## APZ42_028234 (Sarcosine dehydrogenase, mitochondrial) in Daphnia magna

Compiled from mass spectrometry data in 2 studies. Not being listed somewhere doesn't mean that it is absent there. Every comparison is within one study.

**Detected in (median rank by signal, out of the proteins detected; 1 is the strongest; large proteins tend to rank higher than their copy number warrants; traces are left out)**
* whole body	no. 1000 of 4400 (1 study)
* gut	no. 1400 of 5000 (1 study)
* whole organism	no. 1000 of 2300 (1 study)